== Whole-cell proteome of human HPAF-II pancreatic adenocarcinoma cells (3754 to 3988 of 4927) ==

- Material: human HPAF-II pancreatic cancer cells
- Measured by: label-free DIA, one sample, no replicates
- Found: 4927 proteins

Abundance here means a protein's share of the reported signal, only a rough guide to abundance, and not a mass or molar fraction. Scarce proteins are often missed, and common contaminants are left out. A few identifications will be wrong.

Gene,Name,Abundance (ppm)
NDC1,Nucleoporin NDC1,5.9
GRAMD2B,GRAM domain-containing protein 2B,5.9
NKAP,NF-kappa-B-activating protein,5.9
DPF2,Zinc finger protein ubi-d4,5.9
NSA2,Ribosome biogenesis protein NSA2 homolog,5.9
SHPK,Sedoheptulokinase,5.9
RABGGTA,Geranylgeranyl transferase type-2 subunit alpha,5.9
MED17,Mediator of RNA polymerase II transcription subunit 17,5.9
NCDN,Neurochondrin,5.9
ARL2,ADP-ribosylation factor-like protein 2,5.9
BABAM1,BRISC and BRCA1-A complex member 1,5.9
ALAD,Delta-aminolevulinic acid dehydratase,5.9
CCNH,Cyclin-H,5.8
B4GALT1,"Beta-1,4-galactosyltransferase 1",5.8
FAM133A,Protein FAM133A,5.8
CRYZL1,Quinone oxidoreductase-like protein 1,5.8
TPMT,Thiopurine S-methyltransferase,5.8
MICU1,"Calcium uptake protein 1, mitochondrial",5.8
BRAT1,Integrator complex assembly factor BRAT1,5.8
CLNS1A,Methylosome subunit pICln,5.8
AARS2,"Alanine--tRNA ligase, mitochondrial",5.8
PTPRJ,Receptor-type tyrosine-protein phosphatase eta,5.8
STX10,Syntaxin-10,5.8
STRA6,Receptor for retinol uptake STRA6,5.8
NDUFB5,"NADH dehydrogenase [ubiquinone] 1 beta subcomplex subunit 5, mitochondrial",5.8
MACC1,Metastasis-associated in colon cancer protein 1,5.7
GOLPH3L,Golgi phosphoprotein 3-like,5.7
NAB2,NGFI-A-binding protein 2,5.7
PEX5,Peroxisomal targeting signal 1 receptor,5.7
RNF149,E3 ubiquitin-protein ligase RNF149,5.7
MCCC1,"Methylcrotonoyl-CoA carboxylase subunit alpha, mitochondrial",5.7
CHD9,Chromodomain-helicase-DNA-binding protein 9,5.7
DPH5,Diphthine methyl ester synthase,5.7
MDK,Midkine,5.7
CIAO2A,Cytosolic iron-sulfur assembly component 2A,5.7
HEATR3,HEAT repeat-containing protein 3,5.7
CYBRD1,Plasma membrane ascorbate-dependent reductase CYBRD1,5.6
PLOD2,"Procollagen-lysine,2-oxoglutarate 5-dioxygenase 2",5.6
ECT2,Protein ECT2,5.6
XRCC4,DNA repair protein XRCC4,5.6
GOLGA7,Golgin subfamily A member 7,5.6
CC2D1B,Coiled-coil and C2 domain-containing protein 1B,5.6
VIRMA,Protein virilizer homolog,5.6
LIMCH1,LIM and calponin homology domains-containing protein 1,5.6
PIEZO1,Piezo-type mechanosensitive ion channel component 1,5.6
SORL1,Sortilin-related receptor,5.6
CCDC22,Coiled-coil domain-containing protein 22,5.6
MORC3,MORC family CW-type zinc finger protein 3,5.6
ARMT1,Damage-control phosphatase ARMT1,5.6
CDC16,Cell division cycle protein 16 homolog,5.6
P2RX4,P2X purinoceptor 4,5.6
STXBP1,Syntaxin-binding protein 1,5.6
OGFOD1,Prolyl 3-hydroxylase OGFOD1,5.5
INPP1,Inositol polyphosphate 1-phosphatase,5.5
MTMR6,"Phosphatidylinositol-3,5-bisphosphate 3-phosphatase MTMR6",5.5
TCEAL3,Transcription elongation factor A protein-like 3,5.5
TELO2,Telomere length regulation protein TEL2 homolog,5.5
AKR7A3,Aldo-keto reductase family 7 member A3,5.5
PLIN2,Perilipin-2,5.5
USP8,Ubiquitin carboxyl-terminal hydrolase 8,5.5
AAMDC,Mth938 domain-containing protein,5.5
MRM3,"rRNA methyltransferase 3, mitochondrial",5.5
SNX7,Sorting nexin-7,5.5
SFXN4,Sideroflexin-4,5.5
URB2,Unhealthy ribosome biogenesis protein 2 homolog,5.5
POLR2L,"DNA-directed RNA polymerases I, II, and III subunit RPABC5",5.5
TRAPPC5,Trafficking protein particle complex subunit 5,5.4
CARS2,"Probable cysteine--tRNA ligase, mitochondrial",5.4
WDR48,WD repeat-containing protein 48,5.4
MBD3,Methyl-CpG-binding domain protein 3,5.4
PPP6R1,Serine/threonine-protein phosphatase 6 regulatory subunit 1,5.4
TBC1D10B,TBC1 domain family member 10B,5.4
RINT1,RAD50-interacting protein 1,5.4
SCAF4,SR-related and CTD-associated factor 4,5.4
STAG1,Cohesin subunit SA-1,5.4
METTL15,12S rRNA N(4)-cytidine methyltransferase METTL15,5.4
REEP4,Receptor expression-enhancing protein 4,5.4
NRP2,Neuropilin-2,5.4
BET1L,BET1-like protein,5.4
OTULIN,Ubiquitin thioesterase otulin,5.4
MAFG,Transcription factor MafG,5.4
AIDA,"Axin interactor, dorsalization-associated protein",5.4
LSM12,Protein LSM12,5.4
IKBKG,NF-kappa-B essential modulator,5.3
WIPI2,WD repeat domain phosphoinositide-interacting protein 2,5.3
HOOK3,Protein Hook homolog 3,5.3
RNF114,E3 ubiquitin-protein ligase RNF114,5.3
VPS11,Vacuolar protein sorting-associated protein 11 homolog,5.3
PRXL2B,Prostamide/prostaglandin F synthase,5.3
CCZ1,Vacuolar fusion protein CCZ1 homolog,5.3
FOSL1,Fos-related antigen 1,5.3
XPO4,Exportin-4,5.3
MRPL41,Large ribosomal subunit protein mL41,5.3
ADAM17,Disintegrin and metalloproteinase domain-containing protein 17,5.3
PPIG,Peptidyl-prolyl cis-trans isomerase G,5.2
DUSP12,Dual specificity protein phosphatase 12,5.2
DAG1,Dystroglycan 1,5.2
FCF1,rRNA-processing protein FCF1 homolog,5.2
SNX18,Sorting nexin-18,5.2
PARP9,Protein mono-ADP-ribosyltransferase PARP9,5.2
CDK6,Cyclin-dependent kinase 6,5.2
PTPRK,Receptor-type tyrosine-protein phosphatase kappa,5.2
L1RE1,LINE-1 retrotransposable element ORF1 protein,5.2
TRIP4,Activating signal cointegrator 1,5.2
SPOUT1,28S rRNA (uridine-N(3))-methyltransferase,5.2
TDRKH,Tudor and KH domain-containing protein,5.2
ATXN3,Ataxin-3,5.2
CYB561,Transmembrane ascorbate-dependent reductase CYB561,5.2
EIF4E2,Eukaryotic translation initiation factor 4E type 2,5.2
MDN1,Midasin,5.2
DMAC2L,"ATP synthase subunit s, mitochondrial",5.2
ZMYM3,Zinc finger MYM-type protein 3,5.2
EPB41,Protein 4.1,5.1
CD276,CD276 antigen,5.1
APOO,MICOS complex subunit MIC26,5.1
SPAG7,Sperm-associated antigen 7,5.1
DNPH1,5-hydroxymethyl-dUMP N-hydrolase,5.1
RICTOR,Rapamycin-insensitive companion of mTOR,5.1
RNF181,E3 ubiquitin-protein ligase RNF181,5.1
ZMIZ1,Zinc finger MIZ domain-containing protein 1,5.1
RAB12,Ras-related protein Rab-12,5.1
MUC13,Mucin-13,5.1
MKLN1,Muskelin,5.1
TRIM33,E3 ubiquitin-protein ligase TRIM33,5.1
PRC1,Protein regulator of cytokinesis 1,5.1
CHEK2,Serine/threonine-protein kinase Chk2,5.1
ERCC3,General transcription and DNA repair factor IIH helicase/translocase subunit XPB,5
RIOX2,Ribosomal oxygenase 2,5
NECTIN2,Nectin-2,5
PIN1,Peptidyl-prolyl cis-trans isomerase NIMA-interacting 1,5
AMIGO2,Amphoterin-induced protein 2,5
TFIP11,Tuftelin-interacting protein 11,5
ZNF217,Zinc finger protein 217,5
TMEM9B,Transmembrane protein 9B,5
SH2D4A,SH2 domain-containing protein 4A,5
HGH1,Protein HGH1 homolog,5
SLAIN2,SLAIN motif-containing protein 2,5
KDM2A,Lysine-specific demethylase 2A,5
GOLGA1,Golgin subfamily A member 1,5
TERF2,Telomeric repeat-binding factor 2,5
RPS19BP1,Active regulator of SIRT1,5
FXN,"Frataxin, mitochondrial",4.9
NR3C1,Glucocorticoid receptor,4.9
COPS8,COP9 signalosome complex subunit 8,4.9
MKRN2,E3 ubiquitin-protein ligase makorin-2,4.9
TARBP2,RISC-loading complex subunit TARBP2,4.9
MBOAT1,Membrane-bound glycerophospholipid O-acyltransferase 1,4.9
MRPL34,Large ribosomal subunit protein bL34m,4.9
SDC4,Syndecan-4,4.9
OSBPL2,Oxysterol-binding protein-related protein 2,4.9
FASTKD2,"FAST kinase domain-containing protein 2, mitochondrial",4.9
RDH13,Retinol dehydrogenase 13,4.9
CERS5,Ceramide synthase 5,4.9
MAN2B1,Lysosomal alpha-mannosidase,4.9
TSSC4,U5 small nuclear ribonucleoprotein TSSC4,4.9
WDR89,WD repeat-containing protein 89,4.9
MTIF2,"Translation initiation factor IF-2, mitochondrial",4.9
TSC22D2,TSC22 domain family protein 2,4.8
NFIC,Nuclear factor 1 C-type,4.8
FGD4,"FYVE, RhoGEF and PH domain-containing protein 4",4.8
NEDD1,Protein NEDD1,4.8
AATF,Protein AATF,4.8
BNIP3L,BCL2/adenovirus E1B 19 kDa protein-interacting protein 3-like,4.8
STOM,Stomatin,4.8
RSL24D1,Probable ribosome biogenesis protein RLP24,4.8
NIBAN1,Protein Niban 1,4.8
SNUPN,Snurportin-1,4.8
AIF1L,Allograft inflammatory factor 1-like,4.8
RNF113A,E3 ubiquitin-protein ligase RNF113A,4.8
ALG10,"Dol-P-Glc:Glc(2)Man(9)GlcNAc(2)-PP-Dol alpha-1,2-glucosyltransferase",4.8
BIRC6,Dual E2 ubiquitin-conjugating enzyme/E3 ubiquitin-protein ligase BIRC6,4.8
CENPE,Centromere-associated protein E,4.8
RNF2,E3 ubiquitin-protein ligase RING2,4.8
COA6,Cytochrome c oxidase assembly factor 6 homolog,4.8
SIAE,Sialate O-acetylesterase,4.8
HMG20A,High mobility group protein 20A,4.8
UBE2G1,Ubiquitin-conjugating enzyme E2 G1,4.7
VPS35L,VPS35 endosomal protein-sorting factor-like,4.7
CMIP,C-Maf-inducing protein,4.7
HS1BP3,HCLS1-binding protein 3,4.7
METTL14,N(6)-adenosine-methyltransferase non-catalytic subunit METTL14,4.7
CBLL1,E3 ubiquitin-protein ligase Hakai,4.7
GFM2,"Ribosome-releasing factor 2, mitochondrial",4.7
MMTAG2,Multiple myeloma tumor-associated protein 2,4.7
MAP1S,Microtubule-associated protein 1S,4.7
PUDP,Pseudouridine-5'-phosphatase,4.7
TP53I3,Quinone oxidoreductase PIG3,4.7
UBE2L6,Ubiquitin/ISG15-conjugating enzyme E2 L6,4.7
TMEM30A,Cell cycle control protein 50A,4.6
NEU1,Sialidase-1,4.6
PIK3C3,Phosphatidylinositol 3-kinase catalytic subunit type 3,4.6
ZNF148,Zinc finger protein 148,4.6
NOP10,H/ACA ribonucleoprotein complex subunit 3,4.6
RNASEH2A,Ribonuclease H2 subunit A,4.6
NRAS,GTPase NRas,4.6
METTL5,rRNA N(6)-adenosine-methyltransferase METTL5,4.6
WDR73,Integrator complex assembly factor WDR73,4.6
MED27,Mediator of RNA polymerase II transcription subunit 27,4.6
RPTOR,Regulatory-associated protein of mTOR,4.5
EPHB2,Ephrin type-B receptor 2,4.5
TESC,Calcineurin B homologous protein 3,4.5
LYRM4,LYR motif-containing protein 4,4.5
COG8,Conserved oligomeric Golgi complex subunit 8,4.5
ATAD2,ATPase family AAA domain-containing protein 2,4.5
HSPB6,Heat shock protein beta-6,4.5
MPG,DNA-3-methyladenine glycosylase,4.5
SERPINF1,Pigment epithelium-derived factor,4.5
CHCHD2,Coiled-coil-helix-coiled-coil-helix domain-containing protein 2,4.5
DERL2,Derlin-2,4.5
ALG13,UDP-N-acetylglucosamine transferase subunit ALG13,4.5
COX7A2L,"Cytochrome c oxidase subunit 7A2-like, mitochondrial",4.5
TK2,"Thymidine kinase 2, mitochondrial",4.5
SDE2,Splicing regulator SDE2,4.5
PINX1,PIN2/TERF1-interacting telomerase inhibitor 1,4.5
CPD,Carboxypeptidase D,4.5
PXDN,Peroxidasin homolog,4.5
TTC19,"Tetratricopeptide repeat protein 19, mitochondrial",4.5
BMI1,Polycomb complex protein BMI-1,4.4
GNAI1,Guanine nucleotide-binding protein G(i) subunit alpha-1,4.4
TP53,Cellular tumor antigen p53,4.4
CCDC9B,Coiled-coil domain-containing protein 9B,4.4
GTF2H2,General transcription factor IIH subunit 2,4.4
MARS2,"Methionine--tRNA ligase, mitochondrial",4.4
SERINC5,Serine incorporator 5,4.4
DNTTIP1,Deoxynucleotidyltransferase terminal-interacting protein 1,4.4
PLBD2,Putative phospholipase B-like 2,4.4
COMMD2,COMM domain-containing protein 2,4.4
NDUFA6,NADH dehydrogenase [ubiquinone] 1 alpha subcomplex subunit 6,4.3
SMAP1,Stromal membrane-associated protein 1,4.3
ATG4B,Cysteine protease ATG4B,4.3
IRS1,Insulin receptor substrate 1,4.3
POM121,Nuclear envelope pore membrane protein POM 121,4.3
PLCG1,"1-phosphatidylinositol 4,5-bisphosphate phosphodiesterase gamma-1",4.3
CYP4F11,Cytochrome P450 4F11,4.3
USP4,Ubiquitin carboxyl-terminal hydrolase 4,4.3